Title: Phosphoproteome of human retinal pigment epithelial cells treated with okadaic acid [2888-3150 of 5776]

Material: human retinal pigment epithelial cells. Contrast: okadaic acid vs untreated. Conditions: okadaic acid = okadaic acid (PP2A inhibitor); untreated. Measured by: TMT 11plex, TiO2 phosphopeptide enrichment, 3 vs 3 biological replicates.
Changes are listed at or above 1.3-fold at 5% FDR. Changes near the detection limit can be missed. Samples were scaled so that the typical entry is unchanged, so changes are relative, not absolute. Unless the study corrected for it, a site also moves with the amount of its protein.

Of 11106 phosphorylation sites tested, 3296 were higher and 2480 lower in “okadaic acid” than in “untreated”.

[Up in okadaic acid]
Gene	Site	Protein id	Name	Fold	Same direction in
FRMD6	S542	Q96NE9	FERM domain-containing protein 6	2.2-fold	3/3
SACS	S1779	Q9NZJ4	Sacsin	2.2-fold	3/3
TAGLN	S181	Q01995	Transgelin	2.2-fold	3/3
RBM7	S137	Q9Y580	RNA-binding protein 7	2.1-fold	3/3
ADAR	T601	P55265	Double-stranded RNA-specific adenosine deaminase	2.1-fold	3/3
CEP128	S950	Q6ZU80	Centrosomal protein of 128 kDa	2.1-fold	3/3
CDV3	S107	Q9UKY7	Protein CDV3 homolog	2.1-fold	3/3
BUB1	S563	O43683	Mitotic checkpoint serine/threonine-protein kinase BUB1	2.1-fold	3/3
CTTN	S117	Q14247	Src substrate cortactin	2.1-fold	3/3
CTNND1	S899	O60716	Catenin delta-1	2.1-fold	3/3
MTDH	T564	Q86UE4	Protein LYRIC	2.1-fold	3/3
RACGAP1	S214	Q9H0H5	Rac GTPase-activating protein 1	2.1-fold	3/3
KLF2	T244 and/or S248	Q9Y5W3	Krueppel-like factor 2	2.1-fold	3/3
SF3A3	T475	Q12874	Splicing factor 3A subunit 3	2.1-fold	3/3
STK10	S448 and/or S454	O94804	Serine/threonine-protein kinase 10	2.1-fold	3/3
CDC42BPB	T676	Q9Y5S2	Serine/threonine-protein kinase MRCK beta	2.1-fold	3/3
DNAJC21	S511	Q5F1R6	DnaJ homolog subfamily C member 21	2.1-fold	3/3
RAI14	S296	Q9P0K7	Ankycorbin	2.1-fold	3/3
EPHA2	S897	P29317	Ephrin type-A receptor 2	2.1-fold	3/3
RPP38	T255	P78345	Ribonuclease P protein subunit p38	2.1-fold	3/3
TMOD3	S25	Q9NYL9	Tropomodulin-3	2.1-fold	3/3
SAFB2	S513	Q14151	Scaffold attachment factor B2	2.1-fold	3/3
KLC2	S445	Q9H0B6	Kinesin light chain 2	2.1-fold	3/3
SETX	S2639	Q7Z333	Probable helicase senataxin	2.1-fold	3/3
LEMD3	S164	Q9Y2U8	Inner nuclear membrane protein Man1	2.1-fold	3/3
ARFGAP1	S174	Q8N6T3	ADP-ribosylation factor GTPase-activating protein 1	2.1-fold	3/3
EHMT2	S232	Q96KQ7	Histone-lysine N-methyltransferase EHMT2	2.1-fold	3/3
TRRAP	S2083	Q9Y4A5	Transformation/transcription domain-associated protein	2.1-fold	3/3
MKI67	T2406	P46013	Proliferation marker protein Ki-67	2.1-fold	3/3
PHIP	S1315	Q8WWQ0	PH-interacting protein	2.1-fold	3/3
POLR3C	S205	Q9BUI4	DNA-directed RNA polymerase III subunit RPC3	2.1-fold	3/3
TBC1D10B	T148	Q4KMP7	TBC1 domain family member 10B	2.1-fold	3/3
SYNE1	S6230	Q8NF91	Nesprin-1	2.1-fold	3/3
BRCA1	S694	P38398	Breast cancer type 1 susceptibility protein	2.1-fold	3/3
FHOD1	S510	Q9Y613	FH1/FH2 domain-containing protein 1	2.1-fold	3/3
TLN1	S446	Q9Y490	Talin-1	2.1-fold	3/3
USP54	S582	Q70EL1	Ubiquitin carboxyl-terminal hydrolase 54	2.1-fold	3/3
INCENP	S103	Q9NQS7	Inner centromere protein	2.1-fold	3/3
LBR	S101	Q14739	Delta(14)-sterol reductase LBR	2.1-fold	3/3
DNTTIP2	T610	Q5QJE6	Deoxynucleotidyltransferase terminal-interacting protein 2	2.1-fold	3/3
CDCA8	T106	Q53HL2	Borealin	2.1-fold	3/3
NUCKS1	S50	Q9H1E3	Nuclear ubiquitous casein and cyclin-dependent kinase substrate 1	2.1-fold	3/3
DPYSL3	S518	Q14195	Dihydropyrimidinase-related protein 3	2.1-fold	3/3
FXR1	S420	P51114	RNA-binding protein FXR1	2.1-fold	3/3
DHX36	S18	Q9H2U1	ATP-dependent DNA/RNA helicase DHX36	2.1-fold	3/3
BAG3	S275	O95817	BAG family molecular chaperone regulator 3	2.1-fold	3/3
AKAP11	S1242	Q9UKA4	A-kinase anchor protein 11	2.1-fold	3/3
IGF2R	S2484	P11717	Cation-independent mannose-6-phosphate receptor	2.1-fold	3/3
STK4	T387	Q13043	Serine/threonine-protein kinase 4	2.1-fold	3/3
EIF4G2	T508	P78344	Eukaryotic translation initiation factor 4 gamma 2	2.1-fold	3/3
PML	S480	P29590	Protein PML	2.1-fold	3/3
NHSL1	S1495	Q5SYE7	NHS-like protein 1	2.1-fold	3/3
SHTN1	S384	A0MZ66	Shootin-1	2.1-fold	3/3
INF2	S1136	Q27J81	Inverted formin-2	2.1-fold	3/3
WDHD1	S333	O75717	WD repeat and HMG-box DNA-binding protein 1	2.1-fold	3/3
TANC1	S63	Q9C0D5	Protein TANC1	2.1-fold	3/3
AGFG1	T177	P52594	Arf-GAP domain and FG repeat-containing protein 1	2.1-fold	3/3
RTN4	S13	Q9NQC3	Reticulon-4	2.1-fold	3/3
DSG2	S551	Q14126	Desmoglein-2	2.1-fold	3/3
EPS8	S55 and/or S58	Q12929	Epidermal growth factor receptor kinase substrate 8	2.1-fold	3/3
KTN1	S206	Q86UP2	Kinectin	2.1-fold	3/3
TNKS1BP1	S1158	Q9C0C2	182 kDa tankyrase-1-binding protein	2.1-fold	3/3
MTCL1	T1675	Q9Y4B5	Microtubule cross-linking factor 1	2.1-fold	3/3
CCDC86	S217	Q9H6F5	Coiled-coil domain-containing protein 86	2.1-fold	3/3
AP3D1	S658	O14617	AP-3 complex subunit delta-1	2.1-fold	3/3
TMPO	S156	P42166	Lamina-associated polypeptide 2, isoform alpha	2.1-fold	3/3
SCYL2	S622	Q6P3W7	SCY1-like protein 2	2.1-fold	3/3
TNKS1BP1	S437	Q9C0C2	182 kDa tankyrase-1-binding protein	2.1-fold	3/3
LMO7	S1151	Q8WWI1	LIM domain only protein 7	2.1-fold	3/3
PSMD3	S6	O43242	26S proteasome non-ATPase regulatory subunit 3	2.1-fold	3/3
CEP170/PLIN5	S1160	Q5SW79	Centrosomal protein of 170 kDa	2.1-fold	3/3
INCENP	S106	Q9NQS7	Inner centromere protein	2.1-fold	3/3
ABLIM3	S585	O94929	Actin-binding LIM protein 3	2.1-fold	3/3
NUP214	S657	P35658	Nuclear pore complex protein Nup214	2.1-fold	3/3
CEP170	S589	Q5SW79	Centrosomal protein of 170 kDa	2.1-fold	3/3
AFDN	S181	P55196	Afadin	2.1-fold	3/3
SLC1A5	S539	Q15758	Neutral amino acid transporter B(0)	2.1-fold	3/3
NEDD1	S493	Q8NHV4	Protein NEDD1	2.1-fold	3/3
AMOTL2	S54	Q9Y2J4	Angiomotin-like protein 2	2.1-fold	3/3
PHLDB1	S430	Q86UU1	Pleckstrin homology-like domain family B member 1	2.1-fold	3/3
RAB34	S244	Q9BZG1	Ras-related protein Rab-34	2.1-fold	3/3
MAP7D1	S410	Q3KQU3	MAP7 domain-containing protein 1	2.1-fold	3/3
MAPK3	Y204	P27361	Mitogen-activated protein kinase 3	2.1-fold	3/3
KRT8	S27	P05787	Keratin, type II cytoskeletal 8	2.1-fold	3/3
DNMBP	S1510	Q6XZF7	Dynamin-binding protein	2.1-fold	3/3
USP36	S571	Q9P275	Ubiquitin carboxyl-terminal hydrolase 36	2.1-fold	3/3
PPP1R13L	S102	Q8WUF5	RelA-associated inhibitor	2.1-fold	3/3
CTNND1	S269	O60716	Catenin delta-1	2.1-fold	3/3
CEP170	S446	Q5SW79	Centrosomal protein of 170 kDa	2.1-fold	3/3
PPP1R12A	T508	O14974	Protein phosphatase 1 regulatory subunit 12A	2.1-fold	3/3
HNRNPA0	S84	Q13151	Heterogeneous nuclear ribonucleoprotein A0	2.1-fold	3/3
MAP4	T942	P27816	Microtubule-associated protein 4	2.1-fold	3/3
ASPM	S170	Q8IZT6	Abnormal spindle-like microcephaly-associated protein	2.1-fold	3/3
TRA2B	S216	P62995	Transformer-2 protein homolog beta	2.1-fold	3/3
RBM14	S618	Q96PK6	RNA-binding protein 14	2.1-fold	3/3
DPH7	S353	Q9BTV6	Diphthine methyltransferase	2.1-fold	3/3
AARS1	S399	P49588	Alanine--tRNA ligase, cytoplasmic	2.1-fold	3/3
STK10	T952	O94804	Serine/threonine-protein kinase 10	2.1-fold	3/3
RRP12	T77	Q5JTH9	RRP12-like protein	2.1-fold	3/3
RBBP6	S1625	Q7Z6E9	E3 ubiquitin-protein ligase RBBP6	2.1-fold	3/3
CCDC43	S188	Q96MW1	Coiled-coil domain-containing protein 43	2.1-fold	3/3
SH3PXD2A	S651	Q5TCZ1	SH3 and PX domain-containing protein 2A	2.1-fold	3/3
RBM14	S278	Q96PK6	RNA-binding protein 14	2.1-fold	3/3
PPP1R18	S368	Q6NYC8	Phostensin	2.1-fold	3/3
MAPRE2	S229	Q15555	Microtubule-associated protein RP/EB family member 2	2.1-fold	3/3
MAP4K4	T846	O95819	Mitogen-activated protein kinase kinase kinase kinase 4	2.1-fold	3/3
PDS5A	T1208	Q29RF7	Sister chromatid cohesion protein PDS5 homolog A	2.1-fold	3/3
SPECC1L	S277	Q69YQ0	Cytospin-A	2.1-fold	3/3
PARP4	S1338	Q9UKK3	Protein mono-ADP-ribosyltransferase PARP4	2.1-fold	3/3
XRCC2	S10	O43543	DNA repair protein XRCC2	2.1-fold	3/3
NCDN	S2	Q9UBB6	Neurochondrin	2.1-fold	3/3
MICALL1	S309	Q8N3F8	MICAL-like protein 1	2.1-fold	3/3
STK10	S13	O94804	Serine/threonine-protein kinase 10	2.1-fold	3/3
UBE2J1	S184	Q9Y385	Ubiquitin-conjugating enzyme E2 J1	2.1-fold	3/3
AHCTF1	S1878	Q8WYP5	Protein ELYS	2.1-fold	3/3
ATF2	S328	P15336	Cyclic AMP-dependent transcription factor ATF-2	2.1-fold	3/3
MAP1B	S1646	P46821	Microtubule-associated protein 1B	2.1-fold	3/3
RPL26	T139	P61254	Large ribosomal subunit protein uL24	2.1-fold	3/3
EFHD2	S74	Q96C19	EF-hand domain-containing protein D2	2.1-fold	3/3
LSG1	S11	Q9H089	Large subunit GTPase 1 homolog	2.1-fold	3/3
PLEC	S1721	Q15149	Plectin	2.1-fold	3/3
KIF2C	S187	Q99661	Kinesin-like protein KIF2C	2.1-fold	3/3
KIF2A	S100	O00139	Kinesin-like protein KIF2A	2.1-fold	3/3
CAVIN1	S118	Q6NZI2	Caveolae-associated protein 1	2.1-fold	3/3
SF3B1	T235	O75533	Splicing factor 3B subunit 1	2.1-fold	3/3
MAP4	S941	P27816	Microtubule-associated protein 4	2.1-fold	3/3
KIF22	S562	Q14807	Kinesin-like protein KIF22	2.1-fold	3/3
NUP98	S1018	P52948	Nuclear pore complex protein Nup98-Nup96	2.1-fold	3/3
ERC1	T1046	Q8IUD2	ELKS/Rab6-interacting/CAST family member 1	2.1-fold	3/3
CLASP2	S360	O75122	CLIP-associating protein 2	2.1-fold	3/3
MARCKS	T120	P29966	Myristoylated alanine-rich C-kinase substrate	2.1-fold	3/3

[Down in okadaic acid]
Gene	Site	Accession	Protein	Fold	Same direction in
AKT1S1	S212	Q96B36	Proline-rich AKT1 substrate 1	1.4-fold	3/3
MTA3	S519	Q9BTC8	Metastasis-associated protein MTA3	1.4-fold	3/3
HUWE1	S1395	Q7Z6Z7	E3 ubiquitin-protein ligase HUWE1	1.4-fold	3/3
WDR48	S335	Q8TAF3	WD repeat-containing protein 48	1.4-fold	3/3
UTP18	S121	Q9Y5J1	U3 small nucleolar RNA-associated protein 18 homolog	1.4-fold	3/3
MTDH	S426	Q86UE4	Protein LYRIC	1.4-fold	3/3
PRPF38B	S475	Q5VTL8	Pre-mRNA-splicing factor 38B	1.4-fold	3/3
CCNL2	S338	Q96S94	Cyclin-L2	1.4-fold	3/3
RYBP	S99	Q8N488	RING1 and YY1-binding protein	1.4-fold	3/3
PUM2	S136	Q8TB72	Pumilio homolog 2	1.4-fold	3/3
GATAD2A	S100	Q86YP4	Transcriptional repressor p66-alpha	1.4-fold	3/3
TNIP1	S266	Q15025	TNFAIP3-interacting protein 1	1.4-fold	3/3
ZNF532	S314	Q9HCE3	Zinc finger protein 532	1.4-fold	3/3
TRA2A	S96	Q13595	Transformer-2 protein homolog alpha	1.4-fold	3/3
GBF1	S1790	Q92538	Golgi-specific brefeldin A-resistance guanine nucleotide exchange factor 1	1.4-fold	3/3
RBM25	S583	P49756	RNA-binding protein 25	1.4-fold	3/3
NCAPG	S674	Q9BPX3	Condensin complex subunit 3	1.4-fold	3/3
MED24	S873	O75448	Mediator of RNA polymerase II transcription subunit 24	1.4-fold	3/3
BOD1L1	S3029	Q8NFC6	Biorientation of chromosomes in cell division protein 1-like 1	1.4-fold	3/3
HDAC1	S421 and/or S423	Q13547	Histone deacetylase 1	1.4-fold	3/3
HSP90AB1/HSP90AB2P	S261	P08238	Heat shock protein HSP 90-beta	1.4-fold	3/3
POM121C/POM121B/POM121	T424	A8CG34	Nuclear envelope pore membrane protein POM 121C	1.4-fold	3/3
PTPRA	S189	P18433	Receptor-type tyrosine-protein phosphatase alpha	1.4-fold	3/3
SLBP	S20	Q14493	Histone RNA hairpin-binding protein	1.4-fold	3/3
IWS1	S377	Q96ST2	Protein IWS1 homolog	1.4-fold	3/3
ZNF804B	S877	A4D1E1	Zinc finger protein 804B	1.4-fold	3/3
RABL3	S110	Q5HYI8	Rab-like protein 3	1.4-fold	3/3
SRRM2	S799	Q9UQ35	Serine/arginine repetitive matrix protein 2	1.4-fold	3/3
PLEC	S4396	Q15149	Plectin	1.4-fold	3/3
MACROH2A1	T129	O75367	Core histone macro-H2A.1	1.4-fold	3/3
SRSF9	S204	Q13242	Serine/arginine-rich splicing factor 9	1.4-fold	3/3
RPTOR	S722	Q8N122	Regulatory-associated protein of mTOR	1.4-fold	3/3
IFNAR2	S400	P48551	Interferon alpha/beta receptor 2	1.4-fold	3/3
KDM5A	S204	P29375	Lysine-specific demethylase 5A	1.4-fold	3/3
EIF2B5	S718	Q13144	Translation initiation factor eIF2B subunit epsilon	1.4-fold	3/3
NOM1	S317 and/or S320 and/or S321	Q5C9Z4	Nucleolar MIF4G domain-containing protein 1	1.4-fold	3/3
TBC1D2B	S957	Q9UPU7	TBC1 domain family member 2B	1.4-fold	3/3
SIN3A	S832	Q96ST3	Paired amphipathic helix protein Sin3a	1.4-fold	3/3
ASAP2	S701	O43150	Arf-GAP with SH3 domain, ANK repeat and PH domain-containing protein 2	1.4-fold	3/3
NCOR1	S2120	O75376	Nuclear receptor corepressor 1	1.4-fold	3/3
DCAF8	S99	Q5TAQ9	DDB1- and CUL4-associated factor 8	1.4-fold	3/3
GOLIM4	T648	O00461	Golgi integral membrane protein 4	1.4-fold	3/3
POLR1G	S285	O15446	DNA-directed RNA polymerase I subunit RPA34	1.4-fold	3/3
SF3A1	S329	Q15459	Splicing factor 3A subunit 1	1.4-fold	3/3
SRRM2	S454	Q9UQ35	Serine/arginine repetitive matrix protein 2	1.4-fold	3/3
H1-5	T11	P16401	Histone H1.5	1.4-fold	3/3
EFTUD2	S19	Q15029	116 kDa U5 small nuclear ribonucleoprotein component	1.4-fold	3/3
TCOF1	S375	Q13428	Treacle protein	1.4-fold	3/3
HDAC2	S394	Q92769	Histone deacetylase 2	1.4-fold	3/3
GAS2L1	S316	Q99501	GAS2-like protein 1	1.4-fold	3/3
RBBP6	S780	Q7Z6E9	E3 ubiquitin-protein ligase RBBP6	1.4-fold	3/3
HMGN3	S6	Q15651	High mobility group nucleosome-binding domain-containing protein 3	1.4-fold	3/3
MIOS	S766	Q9NXC5	GATOR2 complex protein MIOS	1.4-fold	3/3
ZBED6	S381	P86452	Zinc finger BED domain-containing protein 6	1.4-fold	3/3
C9orf78	S17	Q9NZ63	Splicing factor C9orf78	1.4-fold	3/3
KIAA0930	S351	Q6ICG6	Uncharacterized protein KIAA0930	1.4-fold	3/3
ZC3HC1	S24	Q86WB0	Zinc finger C3HC-type protein 1	1.4-fold	3/3
ADAM9	T761	Q13443	Disintegrin and metalloproteinase domain-containing protein 9	1.4-fold	3/3
PRKAG2	S196	Q9UGJ0	5'-AMP-activated protein kinase subunit gamma-2	1.4-fold	3/3
ZFYVE19	S144	Q96K21	Abscission/NoCut checkpoint regulator	1.4-fold	3/3
ZC3HC1	S335	Q86WB0	Zinc finger C3HC-type protein 1	1.4-fold	3/3
CAVIN1	S202 and/or S203	Q6NZI2	Caveolae-associated protein 1	1.4-fold	3/3
CDK12	S343 and/or S345	Q9NYV4	Cyclin-dependent kinase 12	1.4-fold	3/3
PCOLCE2	S117 and/or S118	Q9UKZ9	Procollagen C-endopeptidase enhancer 2	1.4-fold	3/3
NPDC1	S229	Q9NQX5	Neural proliferation differentiation and control protein 1	1.4-fold	3/3
FTSJ3	S644	Q8IY81	pre-rRNA 2'-O-ribose RNA methyltransferase FTSJ3	1.4-fold	3/3
ZFAND5	S48	O76080	AN1-type zinc finger protein 5	1.4-fold	3/3
RANBP3	S101	Q9H6Z4	Ran-binding protein 3	1.4-fold	3/3
GCFC2	S180	P16383	Intron Large complex component GCFC2	1.4-fold	3/3
N4BP1	S288	O75113	NEDD4-binding protein 1	1.4-fold	3/3
PICALM	S5	Q13492	Phosphatidylinositol-binding clathrin assembly protein	1.4-fold	3/3
RECQL5	Y723	O94762	ATP-dependent DNA helicase Q5	1.4-fold	3/3
SRP72	T624	O76094	Signal recognition particle subunit SRP72	1.4-fold	3/3
BRAF	S429	P15056	Serine/threonine-protein kinase B-raf	1.4-fold	3/3
SRSF11	S366	Q05519	Serine/arginine-rich splicing factor 11	1.4-fold	3/3
IWS1	T317	Q96ST2	Protein IWS1 homolog	1.4-fold	3/3
BAZ1B	S349	Q9UIG0	Tyrosine-protein kinase BAZ1B	1.4-fold	3/3
UBR5	S636	O95071	E3 ubiquitin-protein ligase UBR5	1.4-fold	3/3
ADAM17	S791	P78536	Disintegrin and metalloproteinase domain-containing protein 17	1.4-fold	3/3
PURB	S101	Q96QR8	Transcriptional regulator protein Pur-beta	1.4-fold	3/3
TIMELESS	S1173	Q9UNS1	Protein timeless homolog	1.4-fold	3/3
NOP58	S502	Q9Y2X3	Nucleolar protein 58	1.4-fold	3/3
RANBP3	S100	Q9H6Z4	Ran-binding protein 3	1.4-fold	3/3
H1-4/H1-3/H1-1/…	S102	P10412	Histone H1.4	1.4-fold	3/3
PPP1R12A	S871	O14974	Protein phosphatase 1 regulatory subunit 12A	1.4-fold	3/3
MAP1A	S2617	P78559	Microtubule-associated protein 1A	1.4-fold	3/3
AADACL2	Y58 and/or S63	Q6P093	Arylacetamide deacetylase-like 2	1.4-fold	3/3
MKI67	S2828	P46013	Proliferation marker protein Ki-67	1.4-fold	3/3
SKIC2	S256	Q15477	Superkiller complex protein 2	1.4-fold	3/3
RNPS1	S155	Q15287	RNA-binding protein with serine-rich domain 1	1.4-fold	3/3
UBAC1	S98	Q9BSL1	Ubiquitin-associated domain-containing protein 1	1.4-fold	3/3
NAP1L4	S121	Q99733	Nucleosome assembly protein 1-like 4	1.4-fold	3/3
PURB	S304	Q96QR8	Transcriptional regulator protein Pur-beta	1.4-fold	3/3
SLC20A1	S265	Q8WUM9	Sodium-dependent phosphate transporter 1	1.4-fold	3/3
STUB1	S19	Q9UNE7	E3 ubiquitin-protein ligase CHIP	1.4-fold	3/3
HDGFL2	S369 and/or S370	Q7Z4V5	Hepatoma-derived growth factor-related protein 2	1.4-fold	3/3
SFPQ	S496	P23246	Splicing factor, proline- and glutamine-rich	1.4-fold	3/3
KMT2D	S4738	O14686	Histone-lysine N-methyltransferase 2D	1.4-fold	3/3
ERCC5	S384	P28715	DNA excision repair protein ERCC-5	1.4-fold	3/3
RALGAPA1	T754	Q6GYQ0	Ral GTPase-activating protein subunit alpha-1	1.4-fold	3/3
NSFL1C	S140	Q9UNZ2	NSFL1 cofactor p47	1.4-fold	3/3
SUDS3	S45 and/or T49 and/or S53	Q9H7L9	Sin3 histone deacetylase corepressor complex component SDS3	1.4-fold	3/3
LEO1	S162	Q8WVC0	RNA polymerase-associated protein LEO1	1.4-fold	3/3
MCM3	T674	P25205	DNA replication licensing factor MCM3	1.4-fold	3/3
SDE2	S278	Q6IQ49	Splicing regulator SDE2	1.4-fold	3/3
ZC3H13	S64	Q5T200	Zinc finger CCCH domain-containing protein 13	1.4-fold	3/3
RPLP0/RPLP0P6	S307	P05388	Large ribosomal subunit protein uL10	1.4-fold	3/3
ZFYVE26	S144	Q68DK2	Zinc finger FYVE domain-containing protein 26	1.4-fold	3/3
CHAF1A	S141	Q13111	Chromatin assembly factor 1 subunit A	1.4-fold	3/3
ZNF609	S1313	O15014	Zinc finger protein 609	1.4-fold	3/3
WDR44	S403	Q5JSH3	WD repeat-containing protein 44	1.4-fold	3/3
SEC16A	S1069	O15027	Protein transport protein Sec16A	1.4-fold	3/3
GPATCH8	S740	Q9UKJ3	G patch domain-containing protein 8	1.4-fold	3/3
CCDC137	S19	Q6PK04	Coiled-coil domain-containing protein 137	1.4-fold	3/3
SRRM1	S605	Q8IYB3	Serine/arginine repetitive matrix protein 1	1.4-fold	3/3
ADAR	S825	P55265	Double-stranded RNA-specific adenosine deaminase	1.4-fold	3/3
MCM2	S41	P49736	DNA replication licensing factor MCM2	1.4-fold	3/3
UTP18	S124	Q9Y5J1	U3 small nucleolar RNA-associated protein 18 homolog	1.4-fold	3/3
UBAP2L	S609	Q14157	Ubiquitin-associated protein 2-like	1.4-fold	3/3
SCAF11	S802	Q99590	Protein SCAF11	1.4-fold	3/3
INTS1	S1326	Q8N201	Integrator complex subunit 1	1.4-fold	3/3
DKC1	S513	O60832	H/ACA ribonucleoprotein complex subunit DKC1	1.4-fold	3/3
ZBTB7A	S549	O95365	Zinc finger and BTB domain-containing protein 7A	1.4-fold	3/3
RMDN3	S50	Q96TC7	Regulator of microtubule dynamics protein 3	1.4-fold	3/3
SGTA	T81	O43765	Small glutamine-rich tetratricopeptide repeat-containing protein alpha	1.4-fold	3/3
RIN1	S337	Q13671	Ras and Rab interactor 1	1.4-fold	3/3
GOLIM4	Y641	O00461	Golgi integral membrane protein 4	1.4-fold	3/3
CTR9	S941 and/or S943	Q6PD62	RNA polymerase-associated protein CTR9 homolog	1.4-fold	3/3
LEO1	S658	Q8WVC0	RNA polymerase-associated protein LEO1	1.4-fold	3/3
PRRC2A	S1089	P48634	Protein PRRC2A	1.4-fold	3/3
SNRNP200	S225	O75643	U5 small nuclear ribonucleoprotein 200 kDa helicase	1.4-fold	3/3
DNAJC1	S430	Q96KC8	DnaJ homolog subfamily C member 1	1.4-fold	3/3